Title: TXNRD1 – Thioredoxin reductase 1, cytoplasmic, Homo sapiens [Q16881] (entries 1 to 247 of 1236)

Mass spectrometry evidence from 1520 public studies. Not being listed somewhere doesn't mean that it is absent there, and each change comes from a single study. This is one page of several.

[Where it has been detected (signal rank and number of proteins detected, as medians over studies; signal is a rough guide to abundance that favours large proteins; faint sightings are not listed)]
- HCCLM3 cells  no. 32 of 5800 (1 study)
- A549-hACE2 cells (Homo sapiens with Severe acute respiratory syndrome coronavirus 2)  no. 89 of 6700 (1 study)
- H4 cells  no. 82 of 5100 (1 study)
- SNU-475 cells  no. 37 of 1000 (1 study)
- A549-hACE2 cells  no. 97 of 6700 (1 study)
- A-498 cells  no. 97 of 5300 (2 studies, 74 to 120)
- A549-ACE2 cells (Homo sapiens with Severe acute respiratory syndrome-related coronavirus)  no. 100 of 5700 (1 study)
- internal thoracic artery endothelial cells  no. 76 of 3000 (1 study)
- Merkel cell carcinoma xenograft tumor (Homo sapiens with Mus musculus)  no. 150 of 11000 (1 study)
- A549 cells (Homo sapiens with Simian adenovirus Y25 with Severe acute respiratory syndrome coronavirus 2)  no. 120 of 6400 (1 study)
- LM3 cells  no. 110 of 5300 (1 study)
- low-grade serous ovarian cancer cells  no. 88 of 3400 (1 study)
- H226 cells  no. 88 of 3100 (1 study)
- Caki-2 cells  no. 74 of 2100 (2 studies, 64 to 83)
- A549 cells (Homo sapiens with Influenza B virus)  no. 120 of 5300 (1 study)
- OV81.2 cells  no. 140 of 7200 (1 study)
- OECM-1 cells  no. 140 of 6700 (1 study)
- H1792 cells  no. 91 of 2900 (1 study)
- H4 neuroglioma cells  no. 100 of 3500 (1 study)
- valve interstitial cells  no. 160 of 7600 (1 study)
- A549 cells (Homo sapiens with Human adenovirus C serotype 5)  no. 140 of 5600 (1 study)
- A549-ACE2 cells (Homo sapiens with Severe acute respiratory syndrome coronavirus 2)  no. 140 of 5700 (3 studies, 120 to 610)
- WM239A cells  no. 160 of 7200 (1 study)
- A549 cells (Homo sapiens with Severe acute respiratory syndrome coronavirus 2)  no. 120 of 4100 (4 studies, 84 to 250)
- triple-negative breast cancer cells  no. 93 of 2300 (1 study)
- KGN cells  no. 120 of 4100 (3 studies, 100 to 210)
- A549 cells (Homo sapiens with Influenza A virus)  no. 160 of 7100 (4 studies, 120 to 810)
- HCC38 cells  no. 61 of 960 (1 study)
- MRC-5 cells (Homo sapiens with Simian adenovirus Y25 with Severe acute respiratory syndrome coronavirus 2)  no. 150 of 5900 (1 study)
- H1944 cells  no. 100 of 2700 (1 study)
- A549 cells  no. 160 of 6100 (32 studies, middle half 100 to 240)
- cholangiocytes  no. 180 of 7500 (1 study)
- SNU-423 cells  no. 180 of 6600 (1 study)
- mature monocyte-derived dendritic cells (Homo sapiens with human herpesvirus 2)  no. 140 of 3800 (1 study)
- NCI-H1650 cells  no. 130 of 3300 (1 study)
- Patu-T cells  no. 120 of 2800 (1 study)
- Hs68 cells  no. 77 of 1200 (1 study)
- A549-ACE2 cells  no. 170 of 5700 (3 studies, 110 to 630)
- OE19 cells  no. 130 of 3200 (1 study)
- PNT1A cells  no. 180 of 5300 (1 study)
- testicular peritubular cells  no. 120 of 2600 (2 studies, 120 to 130)
- hTERT RPE-1 cells  no. 210 of 7100 (3 studies, 140 to 350)
- urothelial tumor cells  no. 150 of 3700 (1 study)
- mesangial cells  no. 210 of 6800 (1 study)
- ECRF24 cells  no. 150 of 3300 (1 study)
- placenta barrier model  no. 220 of 7000 (1 study)
- HPNE cells  no. 180 of 4900 (1 study)
- SKOV3-IP1 cells  no. 210 of 6300 (1 study)
- dental pulp stem cells  no. 170 of 4400 (1 study)
- BJ-5ta cells  no. 210 of 6400 (1 study)
- PC-3 cells  no. 200 of 5800 (10 studies, middle half 140 to 250)
- Tig120 fibroblasts  no. 160 of 3500 (1 study)
- coronary artery endothelial cells  no. 170 of 3900 (4 studies, 77 to 330)
- HFFF-TERT fibroblasts (Homo sapiens with human cytomegalovirus)  no. 200 of 5800 (1 study)
- dermal lymphatic endothelial cells  no. 180 of 4600 (1 study)
- SU.86.86 cells  no. 240 of 7900 (1 study)
- HUVEC  no. 210 of 6000 (7 studies, 91 to 980)
- coronary artery smooth muscle cells  no. 160 of 3600 (2 studies, 130 to 200)
- Panc 10.05 cells  no. 200 of 5500 (1 study)
- UPMD2 cells  no. 150 of 3200 (1 study)
- PC-3 and PC-3M cells  no. 140 of 2600 (1 study)
- urothelial tumoroids  no. 180 of 3800 (1 study)
- cancer-associated fibroblasts  no. 240 of 6700 (2 studies, 160 to 310)
- UMRC-2 cells  no. 140 of 2400 (1 study)
- 92-1 cells  no. 160 of 2900 (1 study)
- MNT-1 cells  no. 220 of 5800 (2 studies, 110 to 340)
- Huh1 cells  no. 230 of 5900 (2 studies, 160 to 300)
- skeletal muscle myotubes  no. 180 of 3400 (2 studies, 140 to 210)
- liver sinusoidal endothelial cells  no. 250 of 6800 (1 study)
- BT-20 cells  no. 240 of 6000 (2 studies, 150 to 320)
- SW1990 cells  no. 260 of 7000 (1 study)
- JHOC-5 cells  no. 260 of 6900 (2 studies, 130 to 390)
- NCI-H1568 cells  no. 260 of 7200 (1 study)
- MRC-5 cells  no. 190 of 3500 (3 studies, 160 to 790)
- AsPC-1 cells  no. 200 of 4000 (3 studies, 100 to 350)
- hepatic stellate cells  no. 260 of 6400 (1 study)
- pericytes  no. 260 of 6500 (1 study)
- glioma stem cells  no. 280 of 7000 (3 studies, 220 to 560)
- mammary epithelial and breast cancer cell lines  no. 220 of 4300 (1 study)
- Caki-1 cells  no. 160 of 2200 (3 studies, 130 to 400)
- monocyte-derived mature dendritic cells (Homo sapiens with Human alphaherpesvirus 2)  no. 210 of 3900 (1 study)
- pancreatic cancer cell lines  no. 200 of 3500 (1 study)
- NCI-H2030 cells  no. 250 of 5600 (2 studies, 97 to 410)
- mature monocyte-derived dendritic cells  no. 210 of 3800 (1 study)
- oocytes  no. 150 of 1900 (1 study)
- endothelial cells  no. 180 of 2700 (2 studies, 80 to 280)
- tumor pericytes  no. 270 of 5600 (1 study)
- DU145 cells  no. 280 of 6200 (2 studies, 150 to 410)
- menstrual blood-derived mesenchymal stem cells  no. 130 of 1300 (1 study)
- SK-HEP-1 cells  no. 220 of 3600 (1 study)
- AC16 cells (Homo sapiens with Severe acute respiratory syndrome coronavirus 2)  no. 250 of 4400 (1 study)
- germinal vesicle oocytes  no. 300 of 6000 (1 study)
- K029A cells  no. 320 of 6600 (1 study)
- LM2 cells  no. 340 of 7400 (1 study)
- WI-38 cells  no. 200 of 2500 (1 study)
- 2-cell embryo  no. 310 of 6100 (1 study)
- epithelial cells  no. 210 of 2900 (1 study)
- aortic endothelial cells  no. 310 of 6100 (2 studies, 93 to 530)
- monocyte-derived mature dendritic cells  no. 250 of 3900 (1 study)
- UM-UC-3 cells  no. 260 of 4100 (2 studies, 210 to 310)
- mature monocyte-derived dendritic cells (Homo sapiens with human herpesvirus 1)  no. 250 of 3800 (1 study)
- KM12SM cells  no. 330 of 6700 (1 study)
- H441 cells  no. 360 of 7600 (3 studies, 160 to 690)
- MKL-1 cells (Homo sapiens with Merkel cell polyomavirus)  no. 260 of 3900 (1 study)
- RPE1 cells  no. 230 of 3000 (5 studies, 79 to 510)
- monocyte-derived mature dendritic cells (Homo sapiens with Human alphaherpesvirus 1)  no. 260 of 3900 (1 study)
- BJ fibroblasts  no. 210 of 2500 (1 study)
- U251 cells  no. 310 of 5400 (3 studies, 160 to 960)
- HCC827 cells  no. 280 of 4500 (2 studies, 80 to 480)
- EBC-1 cells  no. 300 of 5000 (2 studies, 88 to 500)
- olfactory neuroepithelial cells  no. 230 of 2900 (1 study)
- HCA2 fibroblasts  no. 190 of 2000 (1 study)
- HFF-1 cells  no. 300 of 4700 (4 studies, 280 to 390)
- upper respiratory tract swabs (Homo sapiens with Severe acute respiratory syndrome coronavirus 2)  no. 150 of 1200 (1 study)
- brain microvascular endothelial cells  no. 300 of 4900 (5 studies, 280 to 550)
- NCI-H23 cells  no. 320 of 5400 (2 studies, 240 to 400)
- pancreatic stellate cells  no. 220 of 2600 (2 studies, 200 to 250)
- SF188 cells  no. 230 of 2800 (1 study)
- OVCAR-8 cells  no. 340 of 6000 (3 studies, 260 to 800)
- bladder cancer cell lines  no. 310 of 4900 (1 study)
- Ewing sarcoma cells  no. 380 of 7300 (1 study)
- endothelial colony forming cells  no. 410 of 8300 (1 study)
- pericytes (Homo sapiens with Human immunodeficiency virus 1 with Severe acute respiratory syndrome coronavirus 2)  no. 370 of 6500 (1 study)
- granulosa cells  no. 300 of 4000 (4 studies, 200 to 460)
- cardiac fibroblasts  no. 270 of 3200 (2 studies, 140 to 400)
- ACHN cells  no. 280 of 3400 (1 study)
- low-grade serous ovarian carcinoma cell lines  no. 350 of 5500 (1 study)
- HUVEC-CS cells  no. 370 of 5900 (1 study)
- A673 cells  no. 370 of 5900 (2 studies, 360 to 380)
- pancreatic cancer cells  no. 380 of 6300 (3 studies, 240 to 1600)
- neuroepithelial stem cells  no. 280 of 3200 (1 study)
- ACH-3P cells  no. 250 of 2600 (1 study)
- MD55A3 cells  no. 430 of 7700 (1 study)
- PANC-1 and stellate cell co-culture  no. 230 of 2200 (1 study)
- HT-1080 cells  no. 360 of 5000 (5 studies, 340 to 4000)
- neural stem cells  no. 460 of 8400 (2 studies, 410 to 510)
- HepaRG cells  no. 240 of 2200 (3 studies, 220 to 250)
- A1847 cells  no. 330 of 4400 (1 study)
- iPSC-derived myoblasts  no. 380 of 5700 (1 study)
- KM12C cells  no. 420 of 6800 (1 study)
- BLM cells  no. 450 of 7700 (1 study)
- MFM223 and MDA-MB-231 cells  no. 420 of 6900 (1 study)
- dermal microvascular endothelial cells  no. 420 of 6700 (2 studies, 370 to 480)
- SCaBER cells  no. 380 of 5400 (1 study)
- GAMG cells  no. 440 of 7000 (2 studies, 270 to 600)
- brown adipocytes  no. 290 of 3100 (1 study)
- MDA-MB-231-LM2 cells  no. 390 of 5600 (1 study)
- renal proximal tubular epithelial cells (Homo sapiens with BK polyomavirus)  no. 460 of 7500 (1 study)
- HFF-1 cells (Homo sapiens with Human betaherpesvirus 5)  no. 380 of 5100 (1 study)
- 786-O cells  no. 210 of 1600 (3 studies, 29 to 460)
- bone marrow mesenchymal stromal cells  no. 370 of 4800 (2 studies, 300 to 440)
- NCI-H838 cells  no. 300 of 3100 (1 study)
- testis  no. 330 of 3900 (2 studies, 110 to 550)
- EA.hy926 cells  no. 480 of 7900 (2 studies, 290 to 660)
- myoblasts  no. 280 of 2700 (2 studies, 260 to 290)
- podocytes  no. 280 of 2700 (2 studies, 220 to 330)
- HFFF-TERT fibroblasts  no. 450 of 6900 (2 studies, 320 to 580)
- T24 cells  no. 300 of 3000 (3 studies, 280 to 670)
- LN-18 cells  no. 260 of 2300 (1 study)
- HepAD38 cells  no. 360 of 4400 (1 study)
- HFFF-TERT fibroblasts (Homo sapiens with Vaccinia virus)  no. 450 of 6900 (2 studies, 290 to 620)
- SiHa cells  no. 210 of 1400 (1 study)
- intestinal epithelial cell monolayers  no. 400 of 5500 (1 study)
- dermal fibroblasts  no. 400 of 5300 (10 studies, middle half 220 to 760)
- giant cell tumor of bone cells  no. 460 of 7000 (1 study)
- myoblasts (Homo sapiens with Zika virus)  no. 320 of 3300 (1 study)
- MOLT-4 cells  no. 410 of 5600 (2 studies, 310 to 510)
- MIA PaCa-2 cells  no. 390 of 5100 (13 studies, middle half 230 to 480)
- HFF-1 cells (Homo sapiens with Monkeypox virus)  no. 300 of 3000 (1 study)
- hepatocyte-like cells  no. 320 of 3300 (1 study)
- renal proximal tubular epithelial cells  no. 480 of 7500 (1 study)
- SUM159PT cells  no. 420 of 5600 (6 studies, 130 to 860)
- pericytes (Homo sapiens with Severe acute respiratory syndrome coronavirus 2)  no. 450 of 6500 (1 study)
- Panc-1 cells  no. 420 of 5600 (8 studies, middle half 360 to 450)
- WM-266-4 cells  no. 280 of 2500 (1 study)
- differentiated neurons  no. 330 of 3200 (1 study)
- SiHa cells (Homo sapiens with Human papillomavirus type 16)  no. 370 of 3900 (1 study)
- neuroblastoma cells  no. 360 of 3800 (1 study)
- hair shaft  no. 120 of 440 (2 studies, 100 to 150)
- WaGa cells (Homo sapiens with Merkel cell polyomavirus)  no. 380 of 4200 (1 study)
- endometrial stromal cells  no. 210 of 1300 (1 study)
- cardiac endothelial cells  no. 550 of 8400 (1 study)
- hCMEC/D3 cells  no. 450 of 5500 (2 studies, 270 to 630)
- BT-549 cells  no. 460 of 5900 (4 studies, 390 to 990)
- kidney tubular epithelial cells  no. 580 of 9200 (1 study)
- HCC1937 cells  no. 390 of 4100 (1 study)
- umbilical vein endothelial cells  no. 390 of 4100 (6 studies, 150 to 1100)
- macrophages  no. 370 of 3600 (2 studies, 340 to 390)
- intestinal organoid monolayers (Homo sapiens with microbial community)  no. 480 of 6300 (1 study)
- SUIT-2.028 cells  no. 250 of 1700 (1 study)
- fibroblasts (Homo sapiens with human cytomegalovirus)  no. 500 of 6600 (1 study)
- SCC61 cells  no. 350 of 3300 (1 study)
- AC16 cells  no. 490 of 6500 (2 studies, 460 to 520)
- MelJuSo cells  no. 440 of 5000 (2 studies, 410 to 460)
- liver endothelial cells  no. 570 of 8400 (1 study)
- bone marrow mesenchymal progenitor cells  no. 360 of 3500 (1 study)
- umbilical artery  no. 140 of 500 (1 study)
- HPAF-II cells  no. 320 of 2700 (3 studies, 110 to 340)
- Calu-3 cells (Homo sapiens with Severe acute respiratory syndrome coronavirus 2)  no. 540 of 7400 (4 studies, 400 to 1400)
- 3D bone model  no. 360 of 3300 (1 study)
- osteosarcoma cells  no. 530 of 7100 (1 study)
- NUGC cells  no. 300 of 2200 (1 study)
- skin-derived mast cells  no. 400 of 4100 (1 study)
- alveolar type 2 epithelial cells  no. 320 of 2600 (1 study)
- blood outgrowth endothelial cells  no. 580 of 8300 (1 study)
- LS180 cells  no. 660 of 11000 (1 study)
- H1688 cells  no. 300 of 2200 (1 study)
- fibroblasts (Homo sapiens with Murine respirovirus)  no. 540 of 7300 (1 study)
- UPMM2 cells  no. 350 of 3000 (1 study)
- JSQ-3 cells  no. 370 of 3300 (1 study)
- retinal pigment epithelium  no. 540 of 7100 (1 study)
- A375 cells  no. 490 of 5800 (15 studies, middle half 420 to 600)
- SQ20B cells  no. 370 of 3200 (1 study)
- U-87 MG cells  no. 470 of 5200 (4 studies, 230 to 640)
- iPSC-derived endothelial cells  no. 540 of 6700 (1 study)
- bone marrow mesenchymal stem cells  no. 410 of 4000 (3 studies, 270 to 450)
- ARPE-19 cells  no. 540 of 6600 (2 studies, 350 to 730)
- stem cell-derived cardiomyocyte aggregates  no. 420 of 4000 (1 study)
- SNU-C5 cells (Homo sapiens with Escherichia coli)  no. 640 of 9100 (1 study)
- circulating osteoprogenitor cells  no. 360 of 2900 (1 study)
- skin fibroblasts  no. 410 of 3800 (9 studies, middle half 250 to 680)
- SNU-387 cells  no. 530 of 6300 (2 studies, 240 to 830)
- PSN1 cells  no. 640 of 8900 (1 study)
- MDA-MB-231 cells  no. 430 of 4100 (39 studies, middle half 310 to 710)
- adrenal medulla  no. 330 of 2400 (1 study)
- H460 cells  no. 470 of 4800 (2 studies, 290 to 650)
- MEL202 R625G-DEG cells  no. 610 of 7900 (1 study)
- blastocyst  no. 520 of 5800 (1 study)
- HK-2 cells (Homo sapiens with Severe acute respiratory syndrome coronavirus 2)  no. 460 of 4300 (1 study)
- brain endothelial cells  no. 640 of 8500 (1 study)
- LUHMES cells  no. 480 of 4700 (2 studies, 61 to 890)
- SNU-C5 cells  no. 620 of 8000 (1 study)
- colon goblet cells  no. 580 of 6800 (1 study)
- glioblastoma cells  no. 500 of 5000 (6 studies, 200 to 1700)
- astrocytes (Homo sapiens with Severe acute respiratory syndrome coronavirus 2)  no. 530 of 5600 (1 study)
- LNCaP AI cells  no. 580 of 6700 (1 study)
- aortic smooth muscle cells  no. 510 of 5300 (1 study)
- hepatic progenitor cells  no. 410 of 3400 (1 study)
- medulloblastoma  no. 620 of 7700 (2 studies, 460 to 790)
- EGI-1 cells  no. 540 of 5800 (1 study)
- RC-K8 cells  no. 630 of 7800 (1 study)
- iPSC-derived astrocytes (Homo sapiens with JC polyomavirus)  no. 620 of 7600 (1 study)
- NCI-H660 cells  no. 700 of 9500 (1 study)
- left atrium  no. 520 of 5300 (1 study)
- 143B cells  no. 480 of 4500 (1 study)
- nasal epithelium ALI culture  no. 470 of 4300 (1 study)
- GP2d cells  no. 570 of 6200 (1 study)